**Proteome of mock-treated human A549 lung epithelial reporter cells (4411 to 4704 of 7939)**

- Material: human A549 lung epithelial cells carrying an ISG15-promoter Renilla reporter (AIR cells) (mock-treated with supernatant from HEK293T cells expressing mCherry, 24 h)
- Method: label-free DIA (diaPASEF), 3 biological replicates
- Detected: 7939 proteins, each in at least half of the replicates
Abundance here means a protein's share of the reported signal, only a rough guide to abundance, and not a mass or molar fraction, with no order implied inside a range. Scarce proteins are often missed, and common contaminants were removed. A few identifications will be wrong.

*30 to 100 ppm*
- ABHD11
- ABHD4
- ABLIM1
- ABRACL
- ACBD6
- ACSS1
- ACSS2
- AFF4
- AHCYL2
- AKAP1
- AP3S2
- AR
- ARFGEF1
- ARHGAP24
- ARID1A
- ARK2N
- ARMC6
- ARMC8
- ARMH3
- ASCC3
- ASL
- ATAD2
- ATF2
- ATG16L1
- ATP6V0D1
- ATXN3
- B4GALT7
- BAG5
- BCAS2
- BCAS3
- BCKDHB
- BCL2L13
- BEND3
- BICC1
- BNIP2
- BPTF
- C1GALT1C1
- C1orf198
- C1orf52
- C3orf38
- CAMK1D
- CASKIN2
- CBX8
- CC2D1A
- CCDC102A
- CCDC88A
- CCDC9
- CD38
- CDCA8
- CDR2L
- CEMIP2
- CFAP20
- CHEK2
- CLCC1
- CLIP2
- CNOT6L
- COG4
- COIL
- CREBBP
- CRELD1
- CRIP2
- CTNNAL1
- CTSA
- CTTNBP2NL
- CXXC1
- CYBC1
- CYP4F3
- DAXX
- DAZAP1
- DCP1A
- DDB2
- DDIT4
- DENND4C
- DFFB
- DGUOK
- DHX32
- DHX35
- DHX40
- DNAJB2
- DNAJC5
- DNMT3A
- DOHH
- DOP1B
- DPCD
- DUS1L
- EDEM3
- EEF2KMT
- EHHADH
- EHMT1
- EIPR1
- EP400
- EPHB2
- ERCC4
- ETV3
- FGD4
- FHIP1B
- FHL2
- FRMD3
- GDA
- GEMIN4
- GEMIN8
- GGPS1
- GINS2
- GOLGA4
- GPN3
- GRPEL1
- GSDME
- GUF1
- HAGH
- HLA-C
- HTRA1
- IKBKG
- IQGAP3
- IRS1
- ISG20
- ISG20L2
- ITPRID2
- KANK2
- KANSL1
- KATNB1
- KDM5C
- KIAA1191
- KLHDC7A
- LAMC1
- LDHD
- LOXL2
- LRRC20
- LSM7
- LYRM7
- M6PR
- MAP3K20
- MAP4K5
- MAPK9
- MAZ
- MBLAC2
- MED12
- MED30
- MEGF9
- METTL6
- MFGE8
- MGAT2
- MIEN1
- MLF2
- MORF4L1
- MRM3
- MRPL43
- MT-ND5
- MTA1
- MTCL1
- MVB12B
- MYLK
- MYO10
- MYO5C
- MYORG
- NAGLU
- NCK1
- NEK7
- NFKB1
- NHSL3
- NME7
- NPC2
- NPHP4
- NR2C2
- NSD3
- NT5C3B
- NTAN1
- NUDT4B
- OSCP1
- P4HTM
- PAFAH2
- PAN3
- PARP2
- PASK
- PAXBP1
- PCGF5
- PCID2
- PDE4D
- PDK1
- PDLIM2
- PEX11B
- PEX16
- PFKFB2
- PGS1
- PHIP
- PHLDA2
- PIAS4
- PIGK
- PIK3C3
- PINX1
- PITHD1
- PLAAT3
- PLXNB1
- POFUT2
- POLR1B
- POLR1F
- POLR3F
- PPIL2
- PPP1R9B
- PPP2R1B
- PRAF2
- PRAME
- PTEN
- PTP4A1
- PWP2
- PYGO2
- RAB12
- RABGAP1
- RAD54B
- RALGPS2
- RBFOX1
- RBM33
- RBM34
- RBPMS
- RDH13
- RECQL5
- REXO4
- RFK
- RMDN1
- RNF220
- RPP14
- RPS4Y1
- RTN4
- RTN4IP1
- SAMD4B
- SCAF4
- SDF2L1
- SFSWAP
- SGCD
- SH3D19
- SKA1
- SLC20A1
- SLC25A29
- SLC33A1
- SLC35B4
- SLTM
- SMARCD3
- SMCHD1
- SMYD2
- SNX8
- SPAG1
- SPC24
- SPRYD4
- SPTLC2
- SRPK1
- STEAP3
- STK25
- STX16
- STX5
- SYNE2
- SYNGR2
- TAF6L
- TAF7
- TAF9
- TANC1
- TBCC
- TBXAS1
- TCTN3
- TDRKH
- TEX2
- TFG
- THTPA
- TIMELESS
- TIMM17A
- TMEM120A
- TMEM160
- TMEM222
- TMEM70
- TNS2
- TP53RK
- TRABD
- TRAF6
- TRAPPC11
- TRIM5
- TRMT5
- TRMU
- TTC9
- TTI1
- TUBAL3
- TUBE1
- TXNRD2
- UHRF2
- UNK
- URGCP
- USP40
- VAMP7
- WASH3P
- WDR45
- WDR59
- WFS1
- YEATS4
- YTHDC1
- ZC3H7B
- ZFTRAF1
- ZNF398